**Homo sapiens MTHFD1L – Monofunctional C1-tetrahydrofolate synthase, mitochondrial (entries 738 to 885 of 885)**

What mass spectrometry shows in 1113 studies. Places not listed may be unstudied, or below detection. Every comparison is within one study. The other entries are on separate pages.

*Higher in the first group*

  human Hep3B hepatoma cells with endogenous PNPLA3 (HiBiT-tagged) | PNPLA3-I148M vs wild-type PNPLA3, both treated with oleic acid for 16 h | 1.4-fold (n=8)
  immortalized human KM155C25 skeletal muscle satellite cells | differentiation day 3 (72 h) vs proliferating myoblasts (day -1) | 1.4-fold (n=3)
  immortalized human KM155C25 skeletal muscle satellite cells | differentiation day 4 (96 h) vs proliferating myoblasts (day -1) | 1.5-fold (n=3)
  liver tissue from patients with hepatocellular carcinoma | hepatocellular carcinoma tumor vs adjacent non-tumor tissue | 3-fold (n=124)
  liver tissue of patients with metastatic colorectal cancer vs colon tissue of patients with metastatic colorectal cancer | liver metastasis vs normal adjacent colon mucosa | 2.7-fold (n=4)
  human LNCaP cells | compound T (48 h) vs DMSO | 1.6-fold (n=3)
  human LX-2 hepatic stellate cell line lysates | TGF-β1 vs untreated | 1.6-fold (n=6)
  human MCF7 breast cancer cells | tamoxifen-resistant (TAMR) vs parental, both serum-starved and unstimulated | 1.7-fold (n=3)
  chromatin-enriched fraction of human H9 naive pluripotent stem cells | DNMT3L knockout vs wild type | 1.5-fold (n=3)
  human OMM2.5 uveal melanoma cells expressing Cas9 with a doxycycline-inducible CDS2 sgRNA | doxycycline-induced CDS2 knockout vs DMSO vehicle | 1.5-fold (n=3)
  human PANC-1 pancreatic cancer cells | PRLX-93936 (500 nM, 10 h) vs DMSO | 1.8-fold (n=3)
  pancreatic cells differentiated in vitro from human embryonic stem cell line HUES8 | day 59 duct-like organoids vs day 13 pancreatic progenitors | 1.4-fold (n=3)
  orthotopic tumours from human LNCaP prostate cancer cells grown in the prostate of male nude mice | castration-resistant LNCaP-AI vs hormone-naive LNCaP tumours | 2.4-fold (n=3)
  in vitro differentiated human SGBS adipocytes | 10 µM TBBPA vs DMSO (8 days) | 2.4-fold (n=4)
  in vitro differentiated human SGBS adipocytes | 10 µM TCBPA vs DMSO (8 days) | 2.1-fold (n=4)
  human SW620 colorectal adenocarcinoma cells vs human SW480 colorectal adenocarcinoma cells | SW620 vs SW480 cells | 1.4-fold (n=3)
  in vitro stimulated primary human T cells | chronic vs acute stimulation at day 6 | 1.6-fold (n=3)
  in vitro stimulated primary human T cells | chronic vs acute stimulation at day 8 | 2.7-fold (n=3)
  human TIG-3 diploid fibroblast lines | cMyc transformation vs hTERT/SV40 immortalized cells | 1.7-fold (n=4)
  human U-2 OS osteosarcoma cells | 32 °C vs 37 °C in non-silencing control cells | 1.8-fold (n=4)
  human U-2 OS osteosarcoma cells | 32 °C vs 37 °C in CPSF6 knockdown cells | 1.5-fold (n=4)
  urothelial bladder cancer tissue from patients | stage T2-T3 grade 3 vs stage Ta grade 1 tumours | 5.9-fold (n=6)
  human WaGa Merkel cell carcinoma cells | TA shRNA knockdown vs no knockdown, both with doxycycline for 9 days | 1.6-fold (n=3)
  human WaGa Merkel cell carcinoma cells | TA shRNA knockdown vs wild type (10 days) | 1.5-fold (n=3)
  human WERI-RB1 retinoblastoma cells | etoposide-resistant WERI-ETOR vs parental WERI-RB1 | 1.7-fold (n=5)

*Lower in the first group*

  human bone marrow-derived mesenchymal stromal cells expanded in culture | adipogenic differentiation (14 days) vs undifferentiated | 2.1-fold (n=5)
  engineered cardiac microtissues from human embryonic stem cell-derived cardiomyocytes and fibroblasts | hESC-macrophage engraftment vs no macrophages, day 3 | 1.9-fold (n=7)
  human cerebral organoids derived from stem cells | day 25 vs day 0 of differentiation | 1.8-fold (n=4)
  human cerebral organoids derived from stem cells | day 43 vs day 0 of differentiation | 2.1-fold (n=4)
  human cerebral organoids derived from stem cells | day 70 vs day 0 of differentiation | 2.2-fold (n=4)
  human cerebral organoids derived from stem cells | day 120 vs day 0 of differentiation | 2.3-fold (n=4)
  10-week cortical organoids differentiated from human induced pluripotent stem cells vs human induced pluripotent stem cells (UCLiOO017-A-1 line) | cortical organoids (IDMA medium) vs undifferentiated iPSCs | 8.9-fold (n=3)
  10-week cortical organoids differentiated from human induced pluripotent stem cells vs human induced pluripotent stem cells (UCLiOO017-A-1 line) | cortical organoids (BrainPhys medium) vs undifferentiated iPSCs | 5.2-fold (n=3)
  cultured human cells | FBL knockdown vs scrambled control, 96 h | 1.4-fold (n=3)
  human neural stem cells differentiated in culture for 14 days vs human neural stem cells in culture | 14 days of differentiation (PBS) vs undifferentiated | 3.3-fold (n=3)
  human neocortex-derived neuroepithelial stem cell cultures | 30 days of differentiation vs undifferentiated stem cells | 2.6-fold (n=3)
  human neocortex-derived neuroepithelial stem cell cultures | 60 days of differentiation vs undifferentiated stem cells | 2.1-fold (n=3)
  human neocortex-derived neuroepithelial stem cell cultures | 90 days of differentiation vs undifferentiated stem cells | 2.8-fold (n=3)
  human neocortex-derived neuroepithelial stem cell cultures | 120 days of differentiation vs undifferentiated stem cells | 1.9-fold (n=2)
  embryoid bodies differentiated from human H9 embryonic stem cells vs human H9 embryonic stem cells | embryoid body differentiation vs undifferentiated stem cells | 1.5-fold (n=3)
  embryoid bodies differentiated from human HS980 embryonic stem cells vs human HS980 embryonic stem cells | embryoid body differentiation vs undifferentiated stem cells | 1.7-fold (n=3)
  human HCC827 lung adenocarcinoma cells | gefitinib-resistant HCC827/GR vs parental HCC827 | 1.9-fold (n=3)
  human HEK293T cells | chronic heat stress 39 °C for 4 days vs 37 °C, wild type | 2.1-fold (n=3)
  human HEK293T cells | chronic heat stress 39 °C for 4 days vs 37 °C, Hsp90α knockout | 3-fold (n=3)
  human HEK293T cells | chronic heat stress 39 °C for 4 days vs 37 °C, Hsp90β knockout | 2.8-fold (n=3)
  human HEK293T cells | MLN4924 vs DMSO in complete medium | 2.1-fold (n=4)
  human hematopoietic stem cells cultured ex vivo | day 11 vs day 7 of culture | 2.3-fold (n=4)
  human induced pluripotent stem cells undergoing hepatogenic differentiation | day 12 of hepatogenic differentiation vs day 0 undifferentiated | 4.2-fold (n=4)
  human HT-1080 fibrosarcoma cells | elesclomol with CuCl2 vs vehicle (DMSO) | 1.4-fold (n=3)
  human hTERT RPE-1 retinal pigment epithelial cells | ionizing radiation-induced senescence vs proliferating cells | 1.9-fold (n=4)
  human imBMEP-A immortalized bone marrow erythroid progenitor cells | day 7 vs day 0 of differentiation | 6.2-fold (n=8)
  induced hepatocytes differentiated from human iPSCs in culture vs human induced pluripotent stem cells | induced hepatocytes vs iPSCs, both control | 3.1-fold (n=5)
  human hiPSC-derived Ngn2-induced neurons vs human hiPSCs | Ngn2-induced neurons (18 days) vs hiPSCs | 2.3-fold (n=2)
  H9 human embryonic stem cells differentiating into induced neurons by NGN2 induction | day 2 vs day 0 of neuronal differentiation | 1.6-fold (n=2)
  H9 human embryonic stem cells differentiating into induced neurons by NGN2 induction | day 4 vs day 0 of neuronal differentiation | 2.3-fold (n=2)
  H9 human embryonic stem cells differentiating into induced neurons by NGN2 induction | day 6 vs day 0 of neuronal differentiation | 2.3-fold (n=2)
  H9 human embryonic stem cells differentiating into induced neurons by NGN2 induction | day 8 vs day 0 of neuronal differentiation | 2-fold (n=2); this study has 2 more such comparisons
  human iPSC-derived NGN2-induced glial-free excitatory neurons (igNeurons) differentiated from iPSCs | 9 days of differentiation vs undifferentiated iPSCs | 3.2-fold (n=3)
  human iPSC-derived NGN2-induced glial-free excitatory neurons (igNeurons) differentiated from iPSCs | day 40 neurons vs undifferentiated iPSCs | 3.8-fold (n=3)
  human iPSC-derived cells carrying doxycycline-inducible NGN2, cultured feeder-free | day 7 of neuronal induction vs undifferentiated iPSCs | 1.9-fold (n=3)
  human induced pluripotent stem cells differentiated into keratinocytes in culture | day 17 of differentiation vs day 0 | 1.8-fold (n=5)
  human KOLF2.1J iPSCs differentiated into neurons in culture | day 3 of neuronal differentiation vs undifferentiated iPSCs | 2-fold (n=5)
  human KOLF2.1J iPSCs differentiated into neurons in culture | day 7 of neuronal differentiation vs undifferentiated iPSCs | 3.2-fold (n=5)
  human KOLF2.1J iPSCs differentiated into neurons in culture | day 10 of neuronal differentiation vs undifferentiated iPSCs | 2.9-fold (n=5)
  human KOLF2.1J iPSCs differentiated into neurons in culture | day 14 of neuronal differentiation vs undifferentiated iPSCs | 2.7-fold (n=5); this study has 2 more such comparisons
  human NGN3-inducible iPSC-derived neurons (NGN3m line) differentiated in culture | day 3 vs day 0 of doxycycline-induced NGN3 differentiation | 1.7-fold (n=3)
  human Ff-I01 iPSCs differentiated into hepatocyte-like cells in 2D culture | day 4 of differentiation vs day 0 iPSCs | 1.5-fold (n=2)
  human Ff-I01 iPSCs differentiated into hepatocyte-like cells in 2D culture | day 9 of differentiation vs day 0 iPSCs | 1.9-fold (n=3)
  human Ff-I01 iPSCs differentiated into hepatocyte-like cells in 2D culture | day 11 of differentiation vs day 0 iPSCs | 1.5-fold (n=3)
  human Ff-I01 iPSCs differentiated into hepatocyte-like cells in 2D culture | day 13 of differentiation vs day 0 iPSCs | 1.4-fold (n=3)
  human Ff-I01 iPSCs differentiated into hepatocyte-like cells in 2D culture | day 21 of differentiation vs day 0 iPSCs | 2.8-fold (n=3)
  human jejunal enteroids derived from adult stem cells | apical-out suspension culture vs Matrigel culture, both in differentiation medium for 6 days | 1.9-fold (n=4)
  lysosomes isolated by Lyso-IP from human K562 CRISPRi cells (total lysosomal extract) | MYLIP knockdown vs non-targeting control | 1.4-fold (n=3)
  lysosomes isolated by Lyso-IP from human K562 CRISPRi cells (total lysosomal extract) | ATP6V1E1 knockdown vs non-targeting control | 1.3-fold (n=3)
  fresh-frozen tumour tissue from patients with liver or bile duct cancers | hepatocellular carcinoma vs intrahepatic cholangiocarcinoma on normal liver | 6.9-fold (n=6)
  formalin-fixed paraffin-embedded liver tissue from patients with hepatocellular carcinoma | lymphocyte-rich hepatocellular carcinoma vs adjacent normal tissue | 4.3-fold (n=13)
  human LNCaP cells grown in charcoal-stripped serum medium | 10 nM R1881 vs ethanol vehicle | 1.5-fold (n=3)
  human LUHMES cells differentiated towards neurons in culture | day 15 of differentiation vs day 0, wild type | 5.2-fold (n=3)
  membrane proteins from human lung adenocarcinoma cell lines | CL1-5 cell line vs CL1-0 cell line | 3.1-fold (n=3)
  human MCF7 breast cancer cells | STARD7 shRNA knockdown vs control shRNA | 1.5-fold (n=3)
  human MDA-MB-231 breast cancer cells | palbociclib (7 days) vs DMSO, in serum-containing medium | 1.8-fold (n=2)
  human MDA-MB-231 breast cancer cells | palbociclib (7 days) vs DMSO, serum-free medium for the last 24 h | 1.4-fold (n=3)
  human MDA-MB-231 breast cancer cells vs human MCF-10A breast epithelial cells | MDA-MB-231 triple-negative breast cancer cells vs non-tumorigenic MCF-10A cells | 3.5-fold (n=9)
  neural progenitor cells differentiated from human induced pluripotent stem cells vs human induced pluripotent stem cells | neural progenitor cells vs pluripotent stem cells | 2.1-fold (n=6)
  3D neural stem cell spheroids derived from human SBAD2 iPSCs by neural induction vs human SBAD2 induced pluripotent stem cells | day 21 neural stem cells vs day 0 iPSCs | 6.2-fold (n=5)
  human PaTu-8902 pancreatic cancer cells | 500 nM brequinar (7 days) vs DMSO | 1.3-fold (n=3)
  human PaTu-8902 pancreatic cancer cells | 5 uM brequinar (7 days) vs DMSO | 1.7-fold (n=3)
  human ReNcell neural stem cells differentiated into neurons | day 3 vs day 0 of neuronal induction, 2D culture | 2.3-fold (n=2)
  human ReNcell neural stem cells differentiated into neurons | day 8 vs day 0 of neuronal induction, 2D culture | 2.8-fold (n=2)
  human ReNcell neural stem cells differentiated into neurons | day 18 vs day 0 of neuronal induction, 2D culture | 2.4-fold (n=2)
  human ReNcell neural stem cells differentiated into neurons | day 3 vs day 0 of neuronal induction, 3D culture | 1.6-fold (n=2)
  human RPE1 cells arrested in G1 with palbociclib | palbociclib alone (enlarged) vs palbociclib plus Torin1 for 6 days | 1.3-fold (n=3)
  human RPTEC/TERT1 renal proximal tubular epithelial cells | FLCN knockout vs FLCN wild-type | 2.1-fold (n=3)
  human SEM B-cell acute lymphoblastic leukemia cells carrying an auxin-inducible degron on CTCF | CTCF degradation by IAA (48 h) vs untreated | 1.5-fold (n=3)
  human SH-SY5Y neuroblastoma cells | retinoic acid (7 days) vs vehicle | 2.7-fold (n=3)
  human SH-SY5Y neuroblastoma cells | differentiated vs undifferentiated, wild type | 1.9-fold (n=3)
  PMA-differentiated human THP-1 macrophages vs human THP-1 cells | PMA-differentiated M0 macrophages vs undifferentiated THP-1 monocytes | 1.8-fold (n=3)
  human naive pluripotent stem cells differentiated in 2D culture toward trophectoderm | 2% DMSO vs N2B27 medium without DMSO | 1.8-fold

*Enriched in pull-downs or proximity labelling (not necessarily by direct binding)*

  anti-FLAG pull-downs from human AC16 cardiomyocytes | FLAG-PLIN5(Δ461-463) pull-down vs FLAG-β-Gal pull-down | quantified only in PLIN5 Δ461-463 IP (n=3)
  streptavidin pull-downs from human cultured cells expressing BirA*-Flag fusions | PHB2-BirA*-Flag pull-down vs BirA*-Flag alone | 3.3-fold (n=3)
  poly(A) RNA-bound proteins from mitochondria isolated from 4-thiouridine-labelled human HEK293e cells | UV crosslinked vs non-crosslinked | quantified only in crosslinked (n=3)
  streptavidin pull-downs of biotinylated proteins from mitochondria of human HEK293 Flp-In T-REx cells expressing BirA* fusions | GTPBP8-BirA* vs mitochondrial targeting sequence-BirA* control | 4.2-fold (n=3)
  streptavidin pull-downs of biotinylated proteins from mitochondria of human HEK293 Flp-In T-REx cells expressing BirA* fusions | GTPBP8 S124A-BirA* vs mitochondrial targeting sequence-BirA* control | 3.5-fold (n=3)
  streptavidin pull-downs of biotin-labelled proteins from human HEK293 cells expressing mitochondrial matrix-targeted APEX2 | MTS-APEX2 labelling pull-down vs negative control | 21-fold (n=3)
  anti-FLAG pull-downs of mitochondria from human HEK293 Flp-In T-REx cells | FLAG-TOM20 pull-down vs control pull-down | 2.2-fold (n=4)
  human HEK293T cells, nucleus proximity-labeling samples | BmTyr with Cu labeling vs untransfected | quantified only in BmTyr Cu (n=3)
  anti-HA pull-downs from human HEK293T cells | HA-NS1 (F103/M106, G184) pull-down vs untransfected control | 7.3-fold (n=4)
  anti-HA pull-downs from human HEK293T AIFM1 knockout cells | AIFM1-HA pull-down vs mock | quantified only in AIFM1-HA (n=4)
  streptavidin pull-downs from methanol-fixed human HEK293T cells expressing profilin 1 variants, labelled in trans with antibody-APEX2 | SunTag-tagged PFN1 M114T vs untagged PFN1 M114T | 2.5-fold (n=3)
  anti-FLAG pull-downs from human HEK293T cells expressing dCas9 and a CXCR4-targeting gRNA | MCP-BEL1-VP16x2 pull-down vs unfused MCP pull-down | 110-fold (n=4)
  anti-FLAG pull-downs from human HEK293T cells expressing dCas9 and a CXCR4-targeting gRNA | MCP-VP16x2-BEL1 pull-down vs unfused MCP pull-down | 64-fold (n=4)
  anti-GFP pull-downs from human HEK293T cells transfected with GFP constructs | BBS6-GFP pull-down vs GFP alone | 2.2-fold (n=4)
  streptavidin pull-downs of biotinylated proteins from human HEK293 T-REx cells expressing miniTurboID-V5 | PRICKLE2 miniTurboID vs miniTurboID alone | 3.3-fold (n=5)
  streptavidin pull-downs of biotinylated proteins from human HEK293 T-REx cells expressing miniTurboID-V5 | PRICKLE3 miniTurboID vs miniTurboID alone | 3.4-fold (n=5)
  anti-GFP pull-downs from human U2OS cells | GFP-VPS4a pull-down vs GFP control pull-down | 2.9-fold (n=3)
  streptavidin pull-downs of biotinylated proteins from human U87-MG cells expressing doxycycline-induced MX2 constructs with TurboID | MX2-TurboID fusion vs TurboID released from MX2 (T2A control), both infected with HSV-1 | quantified only in MX2 HSV-1 (n=4)

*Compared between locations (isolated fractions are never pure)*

  archival FFPE triple-negative breast cancer tissue, laser-microdissected cellular neighborhoods | immune-enriched vs tumor-enriched cellular neighborhood | 1.5-fold lower (n=4)
  Homo sapiens CD4+ T cells | membrane/organelle fraction vs cytosol, resting cells | 4.6-fold higher (n=3)
  Homo sapiens cultured cells | nucleus vs cytoplasm in mock-infected cells | 4.5-fold lower (n=4)
  Homo sapiens | embryonic stem cells vs foreskin fibroblasts | 2.4-fold higher (n=3)
  Homo sapiens | foreskin fibroblasts vs H9 embryonic stem cells | 1.4-fold lower (n=3)
  Homo sapiens | foreskin fibroblasts vs HS980 embryonic stem cells | 1.4-fold lower (n=3)
  Homo sapiens foreskin fibroblasts | nuclear vs cytoplasmic fraction, mock-infected | 4-fold lower (n=3)
  Homo sapiens | immortalized HCMEC/D3 cells vs primary HBMVEC | 1.8-fold lower (n=3)
  Homo sapiens | HCT116 vs HCT15 cells, both with BSA vehicle | 2-fold higher (n=6)
  Homo sapiens HEK293F cells | nuclear fraction vs cytoplasmic fraction | 6.4-fold lower (n=4)
  human HEK293T cells expressing cleavable epitope-tagged REEP5 | microsomes vs cell lysate | 2.8-fold lower (n=3)
  human HEK293T cells expressing cleavable epitope-tagged SEC61b | microsomes vs cell lysate | 3.1-fold lower (n=3)
  Homo sapiens | hepatic stellate cells vs hepatocytes | quantified only in Stellate cells (n=3)
  Homo sapiens | HepG2 cells vs PH5CH hepatocytes | 1.9-fold higher (n=3)
  Homo sapiens | HLE cells vs PH5CH hepatocytes | 2-fold lower (n=3)
  Homo sapiens | HT-29 cells vs iPSCs | 1.6-fold lower (n=3)
  Homo sapiens | Huh-7 Lunet hepatoma cells vs HEK293 cells | 3.6-fold lower (n=4)
  Homo sapiens iPSC-derived cortical neurons | neurites vs somata, wild-type ZNF804A | 1.8-fold lower (n=5)
  extracellular vesicles from conditioned medium of human Jurkat cells | 30,000 g pellet vs 10,000 g pellet | 3.6-fold lower (n=3)
  extracellular vesicles from conditioned medium of human Jurkat cells | 100,000 g pellet vs 10,000 g pellet | 7.8-fold lower (n=3)
  Homo sapiens | KURAMOCHI vs NIHOVCAR3 cells | 1.6-fold higher (n=6)
  Homo sapiens | KURAMOCHI vs CAOV3 cells | 1.9-fold higher (n=6)
  Homo sapiens | MCF-7 vs HEK293 cells | 2.2-fold lower (n=3)
  extracellular vesicles from human MDA-MB-231 breast cancer cells | MoVes vs small EVs | 31-fold higher (n=3)
  human neural stem cells | nucleus vs whole cell input | 2.2-fold lower (n=4)
  human neural stem cells | nucleus vs cytosol | 2.6-fold lower (n=4)
  human SW480 colorectal cancer cells | small extracellular vesicles vs cell lysate | quantified only in SW480 lysate (n=3)
  human SW480 colorectal cancer cells | small membrane-bound remnants vs cell lysate | quantified only in SW480 lysate (n=3)
  human SW620 colorectal cancer cells | small membrane-bound remnants vs cell lysate | quantified only in SW620 lysate (n=3)
  Homo sapiens | fibroblast-like synoviocytes vs mesenchymal stromal cells | 2.4-fold lower (n=5)
  Homo sapiens trophectoderm stem cells | extracellular vesicles vs whole cell lysate | 9.3-fold lower (n=6)

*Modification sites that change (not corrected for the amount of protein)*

  K189 acetylation (Q6UB35): human HAP1 cells | HDAC3 knockout with catalytically inactive HDAC3 vs wild type | 1.5-fold higher (n=3)